# Homo sapiens GOLIM4 (Golgi integral membrane protein 4) (entries 1 to 269 of 809)

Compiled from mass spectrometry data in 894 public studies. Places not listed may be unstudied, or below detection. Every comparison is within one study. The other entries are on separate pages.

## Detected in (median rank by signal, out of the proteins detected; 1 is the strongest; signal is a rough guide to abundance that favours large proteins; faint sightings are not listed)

- metastatic pancreatic ductal adenocarcinoma tumor	#350 of 7000 (1 study)
- LM2 cells	#600 of 7400 (1 study)
- iPSC-derived cardioids	#520 of 4600 (1 study)
- proximal tubular epithelial cells	#680 of 6400 (1 study)
- fibroblasts (Homo sapiens with Murine respirovirus)	#840 of 7300 (1 study)
- GP2d cells	#780 of 6200 (1 study)
- T2 cells	#740 of 4700 (1 study)
- Hep3B2.1-7 cells	#890 of 6600 (1 study)
- NCM460 cells	#410 of 1300 (1 study)
- TIG-3 cells	#920 of 6700 (1 study)
- N/TERT-1 keratinocytes	#960 of 6900 (1 study)
- astrocytes (Homo sapiens with Severe acute respiratory syndrome coronavirus 2)	#880 of 5600 (1 study)
- GSC456 glioblastoma stem cells	#990 of 7000 (1 study)
- synovial membrane	#990 of 7000 (1 study)
- PEO1 cells	#950 of 6300 (1 study)
- astrocytes (Homo sapiens with Human immunodeficiency virus 1 with Severe acute respiratory syndrome coronavirus 2)	#910 of 5600 (1 study)
- SNU-423 cells	#1000 of 6600 (1 study)
- aqueous humor	#410 of 1100 (3 studies, 380 to 440)
- LS180 cells	#1300 of 11000 (1 study)
- articular chondrocytes	#1100 of 7200 (1 study)
- hepatic stellate cells	#1000 of 6400 (1 study)
- nucleus pulposus	#370 of 830 (1 study)
- KYSE-270 cells	#1200 of 8300 (1 study)
- valve interstitial cells	#1100 of 7600 (1 study)
- liver spheroids	#1000 of 5900 (1 study)
- HFF-1 cells	#910 of 4700 (4 studies, 160 to 2800)
- cerebrospinal fluid	#440 of 1100 (13 studies, middle half 400 to 640)
- COR-L24 cells	#1300 of 8500 (1 study)
- HSMM-C3 cells	#890 of 4100 (1 study)
- osteoblasts	#1200 of 7100 (1 study)
- TEX cells	#1200 of 6800 (1 study)
- NP/inner annulus fibrosus	#460 of 990 (1 study)
- fibroblasts (Homo sapiens with Human betaherpesvirus 5)	#1200 of 6900 (1 study)
- HFF-1 cells (Homo sapiens with Monkeypox virus)	#820 of 3000 (1 study)
- SK-MEL-28 cells	#1200 of 7000 (2 studies, 1200 to 1300)
- hTERT-BJ-5ta fibroblasts	#720 of 2300 (1 study)
- induced hepatocytes	#1200 of 5900 (1 study)
- liver sinusoidal endothelial cells	#1300 of 6800 (1 study)
- MO3.13 cells	#680 of 2000 (3 studies, 460 to 2200)
- intestine	#710 of 2200 (1 study)
- bone marrow mesenchymal stem cells	#1100 of 5500 (2 studies, 1100 to 1200)
- hTERT RPE-1 cells	#1300 of 7100 (3 studies, 680 to 1700)
- ERα-CALUX cells	#1100 of 4700 (1 study)
- BT-20 cells	#1400 of 8100 (1 study)
- TT cells	#1400 of 8100 (1 study)
- foreskin fibroblasts	#1100 of 4900 (2 studies, 670 to 1600)
- HFFF2 cells	#1300 of 6700 (1 study)
- midbrain organoids	#1300 of 6300 (1 study)
- neuroblastoma cells	#1000 of 3800 (1 study)
- Huh7 cells (Homo sapiens with MERS coronavirus)	#1400 of 6900 (1 study)
- Hs 578T cells	#1300 of 5600 (2 studies, 600 to 1900)
- colorectal cancer organoids	#1300 of 6200 (1 study)
- HCCLM3 cells	#1300 of 5800 (1 study)
- KBM-7 cells	#1500 of 7500 (1 study)
- lung microvascular endothelial cells	#1200 of 4600 (1 study)
- RH36 cells	#1100 of 4300 (1 study)
- 451Lu cells	#1100 of 4000 (1 study)
- bile duct	#1200 of 4600 (1 study)
- vitreous humor	#450 of 650 (2 studies, 450 to 460)
- Ishikawa cells	#1300 of 5400 (2 studies, 970 to 1600)
- colon goblet cells	#1500 of 6800 (1 study)
- HPNE cells	#1300 of 4900 (1 study)
- RC-K8 cells	#1600 of 7800 (1 study)
- glomerulus	#770 of 1800 (4 studies, 520 to 1700)
- SaOS-2 cells	#1300 of 5400 (2 studies, 1300 to 1400)
- Huh7 cells (Homo sapiens with SARS coronavirus)	#1500 of 6500 (1 study)
- NCI-H1975 cells	#1600 of 7900 (1 study)
- LS1034 cells	#1600 of 7900 (1 study)
- OV231 cells	#1600 of 7200 (1 study)
- meibomian gland carcinoma cells	#1100 of 3800 (1 study)
- kidney tubular epithelial cells	#1800 of 9200 (1 study)
- pericytes (Homo sapiens with Severe acute respiratory syndrome coronavirus 2)	#1500 of 6500 (1 study)
- NCI-H929 cells	#1700 of 8500 (1 study)
- MDA-MB-435 cells	#850 of 2000 (1 study)
- giant cell tumor of bone cells	#1600 of 7000 (1 study)
- renal proximal tubular epithelial cells	#1700 of 7500 (1 study)
- MRC-5 cells (Homo sapiens with Simian adenovirus Y25 with Severe acute respiratory syndrome coronavirus 2)	#1500 of 5900 (1 study)
- AC16 cells (Homo sapiens with Severe acute respiratory syndrome coronavirus 2)	#1300 of 4400 (1 study)
- osteosarcoma cells	#1600 of 7100 (1 study)
- MRC-5 cells	#1500 of 5900 (1 study)
- HLE-B3 cells	#1300 of 4600 (1 study)
- mesangial cells	#1600 of 6800 (1 study)
- NUGC-4 cells	#930 of 2300 (1 study)
- renal proximal tubular epithelial cells (Homo sapiens with BK polyomavirus)	#1700 of 7500 (1 study)
- OMM2.3 cells	#1100 of 3300 (1 study)
- SU.86.86 cells	#1700 of 7900 (1 study)
- ileum	#1200 of 3500 (1 study)
- AsPC-1 cells	#1600 of 6700 (1 study)
- MKN45 cells	#980 of 2400 (1 study)
- naive pluripotent stem cells	#1300 of 4300 (1 study)
- WM239A cells	#1700 of 7200 (1 study)
- NCI-H292 cells	#1500 of 6000 (1 study)
- gastric cancer cell lines	#1700 of 7500 (1 study)
- 1BR3-hTERT cells	#1700 of 7400 (1 study)
- fibroblasts	#1500 of 5700 (6 studies, 850 to 2300)
- VCaP cells	#1600 of 6300 (2 studies, 1500 to 1700)
- SNU-C5 cells (Homo sapiens with Escherichia coli)	#1900 of 9100 (1 study)
- pericytes (Homo sapiens with Human immunodeficiency virus 1 with Severe acute respiratory syndrome coronavirus 2)	#1600 of 6500 (1 study)
- embryoid bodies	#1700 of 7200 (1 study)
- glomeruli	#1300 of 3800 (2 studies, 920 to 1600)
- AC16 cells	#1700 of 6500 (2 studies, 1100 to 2300)
- mesenchymal stem cells	#1400 of 4800 (4 studies, 450 to 2200)
- colon mucosa	#1400 of 4200 (3 studies, 1100 to 1500)
- HEK293A cells	#1400 of 4400 (1 study)
- Mast97 cells	#2000 of 8700 (1 study)
- HK-2 cells (Homo sapiens with Severe acute respiratory syndrome coronavirus 2)	#1400 of 4300 (1 study)
- RPTEC/TERT1 cells	#1300 of 4000 (1 study)
- KM12L4a cells	#1600 of 5600 (1 study)
- acute myeloid leukemia cells	#1400 of 4300 (1 study)
- jejunal enterocytes	#1700 of 6200 (1 study)
- CHME3 cells	#1300 of 3800 (1 study)
- SNU-C5 cells	#1900 of 8000 (1 study)
- Calu-3 cells	#1800 of 7400 (2 studies, 1400 to 2300)
- A-498 cells	#1800 of 7400 (1 study)
- MAST109 cells	#2000 of 8700 (1 study)
- DKFZ-BT40 cells	#1600 of 5600 (1 study)
- KURAMOCHI cells	#1500 of 5100 (1 study)
- SK-MEL-147 cells	#1900 of 8000 (1 study)
- iPSC-derived astrocytes (Homo sapiens with JC polyomavirus)	#1900 of 7600 (1 study)
- myotubes	#1100 of 2500 (1 study)
- NCI-H1650 cells	#1300 of 3300 (1 study)
- HEK293T cells (Homo sapiens with Severe acute respiratory syndrome coronavirus 2)	#1600 of 5200 (1 study)
- mammary xenograft tumor (Homo sapiens with Mus musculus)	#2000 of 8100 (1 study)
- lentoid bodies	#2100 of 8700 (1 study)
- bladder cancer cell lines	#1500 of 4900 (1 study)
- H4 cells	#1600 of 5100 (1 study)
- patient-derived tumoroids	#1800 of 6600 (1 study)
- Flp-In T-REx 293 cells	#2000 of 8300 (1 study)
- SKOV3-IP1 cells	#1800 of 6300 (1 study)
- KMS-34 cells	#1500 of 4700 (1 study)
- colon	#1500 of 4400 (5 studies, 1100 to 1800)
- BLM cells	#2000 of 7700 (1 study)
- cultured adipocytes	#1800 of 6000 (1 study)
- SK-N-SH cells (Homo sapiens with Severe acute respiratory syndrome coronavirus 2)	#1600 of 4600 (1 study)
- SK-N-BE(2) cells (Homo sapiens with Human alphaherpesvirus 3)	#1700 of 5600 (1 study)
- JJN-3 cells	#2100 of 8400 (1 study)
- HFF-1 cells (Homo sapiens with Human betaherpesvirus 5)	#1600 of 5100 (1 study)
- transplanted colon organoids	#1600 of 4700 (1 study)
- BJ-5ta cells	#1900 of 6400 (1 study)
- CuFi-5 cells	#1400 of 3700 (1 study)
- dermal fibroblasts	#1700 of 5300 (10 studies, middle half 1300 to 2000)
- U251 cells	#1700 of 5400 (3 studies, 1400 to 2900)
- A549 cells (Homo sapiens with Simian adenovirus Y25 with Severe acute respiratory syndrome coronavirus 2)	#1900 of 6400 (1 study)
- pancreatic tumor	#2100 of 8200 (2 studies, 1900 to 2400)
- NB1 cells	#2200 of 8300 (2 studies, 1000 to 3300)
- iPSC-derived neurons	#1900 of 6800 (4 studies, 350 to 4400)
- Ewing sarcoma cells	#2000 of 7300 (1 study)
- HFFF-TERT fibroblasts (Homo sapiens with Human betaherpesvirus 5)	#2000 of 7000 (2 studies, 1700 to 2300)
- ME-1 cells	#1800 of 5800 (1 study)
- HFFF2 cells (Homo sapiens with Human betaherpesvirus 5)	#2000 of 6800 (1 study)
- MD55A3 cells	#2100 of 7700 (1 study)
- Huh7 cells	#2000 of 7100 (10 studies, middle half 1600 to 2600)
- HAP1 cells	#2000 of 7100 (10 studies, middle half 1900 to 2500)
- Huh-7 Lunet cells	#1200 of 2700 (1 study)
- pancreatic stroma	#1800 of 5300 (1 study)
- hepatocytes	#1600 of 4300 (6 studies, 800 to 2400)
- SW1990 cells	#2000 of 7000 (1 study)
- glioma stem cells	#2000 of 7000 (3 studies, 1400 to 2900)
- pericytes	#2000 of 6500 (1 study)
- HFFF-TERT fibroblasts (Homo sapiens with Vaccinia virus)	#2000 of 6900 (2 studies, 1200 to 2900)
- 1321N1 cells	#2500 of 11000 (1 study)
- cholangiocytes	#2100 of 7500 (1 study)
- Huh7 cells (Homo sapiens with Severe acute respiratory syndrome coronavirus 2)	#1900 of 5900 (2 studies, 1700 to 2000)
- cervical squamous cell carcinoma cells	#2000 of 6300 (1 study)
- HT-1080 cells	#1700 of 5000 (5 studies, 1100 to 2400)
- cultured cancer cells	#2200 of 8300 (1 study)
- SK-N-BE(2) cells	#2000 of 6600 (2 studies, 1500 to 2500)
- HL-60 cells	#1900 of 5700 (3 studies, 1500 to 2500)
- SH-SY5Y cells	#2100 of 7300 (14 studies, middle half 1800 to 3000)
- bone marrow stromal stem cells	#1500 of 3700 (1 study)
- SF188 cells	#1300 of 2800 (1 study)
- skeletal muscle myotubes	#1500 of 3600 (1 study)
- BT-549 cells	#2100 of 7200 (2 studies, 1700 to 2600)
- SK-OV-3 cells	#1700 of 4800 (3 studies, 1400 to 2200)
- liver metastasis	#2100 of 7000 (1 study)
- U-87 MG cells	#2200 of 7900 (2 studies, 1700 to 2800)
- urothelial cells (Homo sapiens with BK polyomavirus)	#2200 of 7500 (1 study)
- BT40 cells	#1700 of 4600 (1 study)
- DKFZ-BT66 cells	#1900 of 5700 (1 study)
- iPSC-derived myoblasts	#1900 of 5700 (1 study)
- urothelial cells	#2200 of 7500 (1 study)
- synovial fibroblasts	#1600 of 4100 (2 studies, 900 to 2300)
- mitral valve	#1400 of 3000 (1 study)
- T24 cells	#1900 of 5700 (3 studies, 1800 to 3800)
- spleen	#1400 of 3200 (1 study)
- U2OS cells	#2000 of 6400 (15 studies, middle half 1800 to 2600)
- prostate tumor orthograft (Homo sapiens with Mus musculus)	#1400 of 3000 (1 study)
- Caki-2 cells	#1500 of 3300 (1 study)
- SIG-M5 cells	#2000 of 5800 (1 study)
- HFFF-TERT fibroblasts (Homo sapiens with human cytomegalovirus)	#2200 of 7300 (1 study)
- Calu-3 cells (Homo sapiens with Severe acute respiratory syndrome coronavirus 2)	#2200 of 7400 (4 studies, 1100 to 2400)
- C-28/I2 cells	#1600 of 3800 (1 study)
- bone marrow mesenchymal stromal cells	#1800 of 4800 (2 studies, 1700 to 1900)
- muscle-tendon tissue	#1400 of 3000 (1 study)
- metastatic tumor	#1200 of 2100 (1 study)
- iPSC-derived cardiac cells	#2200 of 6800 (1 study)
- gingival fibroblasts (Homo sapiens with Human alphaherpesvirus 1)	#1900 of 5200 (1 study)
- aortic valve	#1600 of 3800 (1 study)
- blood outgrowth endothelial cells	#2400 of 8300 (1 study)
- interventricular septum	#1900 of 5400 (1 study)
- skin fibroblasts	#1700 of 4100 (9 studies, middle half 1500 to 2000)
- duodenum	#1000 of 1500 (1 study)
- MEL202 R625G-DEG cells	#2300 of 7900 (1 study)
- ovarian clear cell carcinoma cells	#2100 of 6100 (1 study)
- hESC-derived organoids	#2200 of 7200 (1 study)
- cartilage chondrocytes	#1500 of 3100 (1 study)
- colon organoids	#2000 of 5400 (2 studies, 1400 to 2500)
- KCNR cells	#2500 of 8700 (1 study)
- adipose-derived stem cells	#1500 of 3100 (1 study)
- glioblastoma cells	#2300 of 7200 (3 studies, 2200 to 2400)
- kidney organoids	#1700 of 4200 (1 study)
- glioblastoma stem cells	#1300 of 2500 (1 study)
- H1299 cells	#2300 of 7300 (3 studies, 2000 to 4900)
- pancreatic neuroendocrine neoplasm	#2300 of 7000 (1 study)
- trophoblast stem cells	#1800 of 4400 (1 study)
- neural stem cells	#2500 of 8400 (2 studies, 2200 to 2800)
- BE(2)-C cells	#2000 of 5400 (2 studies, 1300 to 2700)
- MCF7 and T47D cells	#2400 of 7400 (1 study)
- MKL-1 cells (Homo sapiens with Merkel cell polyomavirus)	#1700 of 3900 (1 study)
- A549 cells (Homo sapiens with Influenza A virus)	#2500 of 8600 (3 studies, 2500 to 3200)
- patient-derived glioblastoma cells	#1800 of 4100 (1 study)
- HFFF-TERT fibroblasts	#2300 of 6900 (2 studies, 1300 to 3300)
- coronary artery smooth muscle cells	#1700 of 3600 (2 studies, 1600 to 1700)
- germinal vesicle oocytes	#2100 of 6000 (1 study)
- liver endothelial cells	#2500 of 8400 (1 study)
- RD cells	#2400 of 7700 (2 studies, 1400 to 3500)
- OMM2.5 cells	#1600 of 3400 (1 study)
- iPSC-derived cardiomyocytes	#2200 of 6100 (6 studies, 1600 to 2900)
- Tig120 fibroblasts	#1600 of 3500 (1 study)
- PLB-985 cells	#2100 of 5900 (1 study)
- LNCaP AI cells	#2300 of 6700 (1 study)
- pleura	#2100 of 5500 (1 study)
- induced neurons	#2500 of 7600 (3 studies, 740 to 4900)
- HEK293 cells	#2300 of 6800 (35 studies, middle half 1900 to 3300)
- GAMG cells	#2400 of 7000 (2 studies, 1700 to 3000)
- astrocytes	#2000 of 4800 (2 studies, 1200 to 2700)
- A549-ACE2 cells	#2100 of 5700 (3 studies, 1400 to 3100)
- aortic endothelial cells	#2200 of 6100 (2 studies, 1700 to 2700)
- trophectoderm stem cells	#1600 of 3000 (1 study)
- SKM-1 cells	#2200 of 6000 (1 study)
- RPMI-8226 cells	#2200 of 6200 (2 studies, 1300 to 3200)
- telencephalic organoids	#2200 of 5900 (1 study)
- SD-1 cells	#2200 of 5700 (1 study)
- SK-N-SH cells	#1700 of 3300 (1 study)
- Huh7 xenograft tumor (Homo sapiens with Mus musculus)	#1900 of 4400 (1 study)
- HaCaT cells	#2400 of 7100 (4 studies, 1800 to 4300)
- cancer cell lines	#2400 of 6900 (2 studies, 2300 to 2500)
- RPE1 cells	#2100 of 5100 (2 studies, 1700 to 2400)
- OCI-AML2 cells	#2100 of 5200 (2 studies, 2000 to 2200)
- glioblastoma primary cells	#1600 of 3200 (1 study)
- kidney tubulointerstitium	#2400 of 6800 (1 study)
- A549-ACE2 cells (Homo sapiens with Severe acute respiratory syndrome coronavirus 2)	#2200 of 5700 (3 studies, 1800 to 3400)
- NB4 cells	#2200 of 6000 (1 study)
- HUVEC	#2500 of 7500 (4 studies, 1600 to 3500)
- HaCaT cells (Homo sapiens with Human alphaherpesvirus 1)	#2200 of 5800 (1 study)
- DU145 cells	#2300 of 6200 (2 studies)
- SW620 cells	#2400 of 6800 (3 studies, 2200 to 2500)
- placenta barrier model	#2500 of 7000 (1 study)
- NCI-H838 cells	#1600 of 3100 (1 study)
- myospheres	#1500 of 2500 (1 study)
- ARPE-19 cells	#2700 of 8300 (1 study)
- heart	#1600 of 2800 (1 study)
- IMR-32 cells	#1700 of 3200 (1 study)
- amniotic fluid cells	#1500 of 2700 (1 study)
- cardiac endothelial cells	#2700 of 8400 (1 study)
- D283 Med cells	#2900 of 9600 (1 study)
- HMC3 cells	#2700 of 8100 (2 studies, 1100 to 4200)
- RKO cells	#2500 of 7000 (5 studies, 2200 to 3300)
- SCC61 cells	#1700 of 3300 (1 study)